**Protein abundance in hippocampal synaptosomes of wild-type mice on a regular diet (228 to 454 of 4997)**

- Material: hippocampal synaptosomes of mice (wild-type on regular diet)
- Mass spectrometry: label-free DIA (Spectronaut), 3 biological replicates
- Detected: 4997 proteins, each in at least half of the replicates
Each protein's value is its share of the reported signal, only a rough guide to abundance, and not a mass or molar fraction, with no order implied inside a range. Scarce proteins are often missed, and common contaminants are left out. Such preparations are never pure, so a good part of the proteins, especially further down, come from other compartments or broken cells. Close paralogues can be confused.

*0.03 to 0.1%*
gene	description
Aak1	AP2-associated protein kinase 1
Abat	4-aminobutyrate aminotransferase, mitochondrial
Acat1	Acetyl-CoA acetyltransferase, mitochondrial
Acot13	Acyl-coenzyme A thioesterase 13
Acot7	Cytosolic acyl coenzyme A thioester hydrolase
Actn1	Alpha-actinin-1
Actr1b	Beta-centractin
Actr3	Actin-related protein 3
Adam22	Disintegrin and metalloproteinase domain-containing protein 22
Add1	Alpha-adducin
Ak1	Adenylate kinase isoenzyme 1
Aldh2	Aldehyde dehydrogenase, mitochondrial
Ank3	Ankyrin-3
Anks1b	Ankyrin repeat and sterile alpha motif domain-containing protein 1B
Ap1b1	AP-1 complex subunit beta-1
Arf1	ADP-ribosylation factor 1
Arhgdia	Rho GDP-dissociation inhibitor 1
Arpc3	Actin-related protein 2/3 complex subunit 3
Atp1a4	Sodium/potassium-transporting ATPase subunit alpha-4
Atp2a2	Sarcoplasmic/endoplasmic reticulum calcium ATPase 2
Atp2b4	Plasma membrane calcium-transporting ATPase 4
Atp5f1e	ATP synthase F(1) complex subunit epsilon, mitochondrial
Atp5if1	ATPase inhibitor, mitochondrial
Atp5mg	ATP synthase F(0) complex subunit g, mitochondrial
Atp5pb	ATP synthase peripheral stalk subunit b, mitochondrial
Atp6v1c1	V-type proton ATPase subunit C 1
Atp8a1	Phospholipid-transporting ATPase IA
Auh	Methylglutaconyl-CoA hydratase, mitochondrial
Baiap2	BAR/IMD domain-containing adapter protein 2
Bdh1	D-beta-hydroxybutyrate dehydrogenase, mitochondrial
Bsg	Basigin
Bsn	Protein bassoon
Cacna2d1	Voltage-dependent calcium channel subunit alpha-2/delta-1
Cadm3	Cell adhesion molecule 3
Cadps	Calcium-dependent secretion activator 1
Cadps2	Calcium-dependent secretion activator 2
Calb1	Calbindin
Calr	Calreticulin
Camk2d	Calcium/calmodulin-dependent protein kinase type II subunit delta
Camk2g	Calcium/calmodulin-dependent protein kinase type II subunit gamma
Camkv	CaM kinase-like vesicle-associated protein
Cand1	Cullin-associated NEDD8-dissociated protein 1
Capza2	F-actin-capping protein subunit alpha-2
Capzb	F-actin-capping protein subunit beta
Cdc42	Cell division control protein 42 homolog
Cdh2	Cadherin-2
Cend1	Cell cycle exit and neuronal differentiation protein 1
Cisd1	CDGSH iron-sulfur domain-containing protein 1
Cnp	2',3'-cyclic-nucleotide 3'-phosphodiesterase
Cnrip1	CB1 cannabinoid receptor-interacting protein 1
Cotl1	Coactosin-like protein
Cox7a2	Cytochrome c oxidase subunit 7A2, mitochondrial
Ctbp1	C-terminal-binding protein 1
Ctnna2	Catenin alpha-2
Ctnnd2	Catenin delta-2
Cttn	Src substrate cortactin
Cyfip1	Cytoplasmic FMR1-interacting protein 1
Cyfip2	Cytoplasmic FMR1-interacting protein 2
Dbi	Acyl-CoA-binding protein
Dbn1	Drebrin
Dctn2	Dynactin subunit 2
Dlg1	Disks large homolog 1
Dlg2	Disks large homolog 2
Dlgap1	Disks large-associated protein 1
Dnm1l	Dynamin-1-like protein
Dnm2	Dynamin-2
Dpp10	Inactive dipeptidyl peptidase 10
Dpysl4	Dihydropyrimidinase-related protein 4
Echs1	Enoyl-CoA hydratase, mitochondrial
Eef1a1	Elongation factor 1-alpha 1
Eef2	Elongation factor 2
Efhd2	EF-hand domain-containing protein D2
Epb41l3	Band 4.1-like protein 3
Erc1	ELKS/Rab6-interacting/CAST family member 1
Etfb	Electron transfer flavoprotein subunit beta
Fscn1	Fascin
Fxyd7	FXYD domain-containing ion transport regulator 7
Gabra1	Gamma-aminobutyric acid receptor subunit alpha-1
Gatd3	Glutamine amidotransferase-like class 1 domain-containing protein 3, mitochondrial
Gdi1	Rab GDP dissociation inhibitor alpha
Gja1	Gap junction alpha-1 protein
Glo1	Lactoylglutathione lyase
Gpd1l	Glycerol-3-phosphate dehydrogenase 1-like protein
Gpd2	Glycerol-3-phosphate dehydrogenase, mitochondrial
Gphn	Gephyrin
Gpi	Glucose-6-phosphate isomerase
Gpr158	Metabotropic glycine receptor
Gprin1	G protein-regulated inducer of neurite outgrowth 1
Grm2	Metabotropic glutamate receptor 2
Grm3	Metabotropic glutamate receptor 3
Gsk3b	Glycogen synthase kinase-3 beta
Gstp1	Glutathione S-transferase P 1
Hepacam	Hepatic and glial cell adhesion molecule
Hint1	Adenosine 5'-monophosphoramidase HINT1
Homer1	Homer protein homolog 1
Hpca	Neuron-specific calcium-binding protein hippocalcin
Hras	GTPase HRas
Hspa4	Heat shock 70 kDa protein 4
Hspa4l	Heat shock 70 kDa protein 4L
Hspa5	Endoplasmic reticulum chaperone BiP
Hspa9	Stress-70 protein, mitochondrial
Icam5	Intercellular adhesion molecule 5
Igsf8	Immunoglobulin superfamily member 8
Impa1	Inositol monophosphatase 1
Iqsec1	IQ motif and SEC7 domain-containing protein 1
Lasp1	LIM and SH3 domain protein 1
Lin7a	Protein lin-7 homolog A
Lin7b	Protein lin-7 homolog B
Ly6h	Lymphocyte antigen 6H
Maob	Amine oxidase [flavin-containing] B
Map1a	Microtubule-associated protein 1A
Map1b	Microtubule-associated protein 1B
Map2	Microtubule-associated protein 2
Mapk3	Mitogen-activated protein kinase 3
Mapre3	Microtubule-associated protein RP/EB family member 3
Marcks	Myristoylated alanine-rich C-kinase substrate
Mtatp8	ATP synthase F(0) complex subunit 8
Napa	Alpha-soluble NSF attachment protein
Napg	Gamma-soluble NSF attachment protein
Ncan	Neurocan core protein
Ncdn	Neurochondrin
Ndufa2	NADH dehydrogenase [ubiquinone] 1 alpha subcomplex subunit 2
Ndufa5	NADH dehydrogenase [ubiquinone] 1 alpha subcomplex subunit 5
Ndufa6	NADH dehydrogenase [ubiquinone] 1 alpha subcomplex subunit 6
Ndufa7	NADH dehydrogenase [ubiquinone] 1 alpha subcomplex subunit 7
Ndufa8	NADH dehydrogenase [ubiquinone] 1 alpha subcomplex subunit 8
Ndufb10	NADH dehydrogenase [ubiquinone] 1 beta subcomplex subunit 10
Ndufb11	NADH dehydrogenase [ubiquinone] 1 beta subcomplex subunit 11, mitochondrial
Ndufb3	NADH dehydrogenase [ubiquinone] 1 beta subcomplex subunit 3
Ndufb4	NADH dehydrogenase [ubiquinone] 1 beta subcomplex subunit 4
Ndufb7	NADH dehydrogenase [ubiquinone] 1 beta subcomplex subunit 7
Ndufb8	NADH dehydrogenase [ubiquinone] 1 beta subcomplex subunit 8, mitochondrial
Ndufc2	NADH dehydrogenase [ubiquinone] 1 subunit C2
Ndufs2	NADH dehydrogenase [ubiquinone] iron-sulfur protein 2, mitochondrial
Ndufs4	NADH dehydrogenase [ubiquinone] iron-sulfur protein 4, mitochondrial
Ndufs5	NADH dehydrogenase [ubiquinone] iron-sulfur protein 5
Ndufv2	NADH dehydrogenase [ubiquinone] flavoprotein 2, mitochondrial
Nefl	Neurofilament light polypeptide
Nefm	Neurofilament medium polypeptide
Negr1	Neuronal growth regulator 1
Nherf1	Na(+)/H(+) exchange regulatory cofactor NHE-RF1
Nipsnap2	Protein NipSnap homolog 2
Nras	GTPase NRas
Ntm	Neurotrimin
Olfm1	Noelin
Omg	Oligodendrocyte-myelin glycoprotein
Oxct1	Succinyl-CoA:3-ketoacid coenzyme A transferase 1, mitochondrial
Palm	Paralemmin-1
Park7	Parkinson disease protein 7 homolog
Pc	Pyruvate carboxylase, mitochondrial
Pcsk1n	ProSAAS
Pdhx	Pyruvate dehydrogenase protein X component, mitochondrial
Pdia3	Protein disulfide-isomerase A3
Pdxp	Chronophin
Pfkm	ATP-dependent 6-phosphofructokinase, muscle type
Pfn1	Profilin-1
Pgrmc1	Membrane-associated progesterone receptor component 1
Phb1	Prohibitin 1
Phb2	Prohibitin-2
Phgdh	D-3-phosphoglycerate dehydrogenase
Phyhip	Phytanoyl-CoA hydroxylase-interacting protein
Plec	Plectin
Plp1	Myelin proteolipid protein
Ppib	Peptidyl-prolyl cis-trans isomerase B
Ppp2ca	Serine/threonine-protein phosphatase 2A catalytic subunit alpha isoform
Ppp3cb	Serine/threonine-protein phosphatase 2B catalytic subunit beta isoform
Prdx2	Peroxiredoxin-2
Prdx3	Thioredoxin-dependent peroxide reductase, mitochondrial
Prkcb	Protein kinase C beta type
Prkcg	Protein kinase C gamma type
Psap	Prosaposin
Psmb2	Proteasome subunit beta type-2
Pygb	Glycogen phosphorylase, brain form
Pygl	Glycogen phosphorylase, liver form
Rab10	Ras-related protein Rab-10
Rab18	Ras-related protein Rab-18
Rab1a	Ras-related protein Rab-1A
Rab2a	Ras-related protein Rab-2A
Rab6a	Ras-related protein Rab-6A
Rab7a	Ras-related protein Rab-7a
Ran	GTP-binding nuclear protein Ran
Rap1a	Ras-related protein Rap-1A
Rap1gap2	Rap1 GTPase-activating protein 2
Rap2a	Ras-related protein Rap-2a
Rhoa	Transforming protein RhoA
Rida	2-iminobutanoate/2-iminopropanoate deaminase
Rogdi	Protein rogdi homolog
Rph3a	Rabphilin-3A
Rtn1	Reticulon-1
Rtn4	Reticulon-4
Sacs	Sacsin
Scamp1	Secretory carrier-associated membrane protein 1
Scamp5	Secretory carrier-associated membrane protein 5
Sccpdh	Saccharopine dehydrogenase-like oxidoreductase
Sdha	Succinate dehydrogenase [ubiquinone] flavoprotein subunit, mitochondrial
Sfxn1	Sideroflexin-1
Shank1	SH3 and multiple ankyrin repeat domains protein 1
Shisa7	Protein shisa-7
Sirpa	Tyrosine-protein phosphatase non-receptor type substrate 1
Slc12a5	Solute carrier family 12 member 5
Slc2a3	Solute carrier family 2, facilitated glucose transporter member 3
Slc6a1	Sodium- and chloride-dependent GABA transporter 1
Slc6a11	Sodium- and chloride-dependent GABA transporter 3
Slc8a2	Sodium/calcium exchanger 2
Sorbs2	Sorbin and SH3 domain-containing protein 2
Srcin1	SRC kinase signaling inhibitor 1
Stmn1	Stathmin
Stmn2	Stathmin-2
Stx7	Syntaxin-7
Sv2b	Synaptic vesicle glycoprotein 2B
Synpo	Synaptopodin
Tagln3	Transgelin-3
Timm9	Mitochondrial import inner membrane translocase subunit Tim9
Tkt	Transketolase
Tmem65	Transmembrane protein 65
Tomm70	Mitochondrial import receptor subunit TOM70
Tpm1	Tropomyosin alpha-1 chain
Tubb6	Tubulin beta-6 chain
Ube2n	Ubiquitin-conjugating enzyme E2 N
Vapa	Vesicle-associated membrane protein-associated protein A
Vat1	Synaptic vesicle membrane protein VAT-1 homolog
Vcp	Transitional endoplasmic reticulum ATPase
Vps35	Vacuolar protein sorting-associated protein 35
Vsnl1	Visinin-like protein 1
Wdr1	WD repeat-containing protein 1
Ywhah	14-3-3 protein eta
Ywhaq	14-3-3 protein theta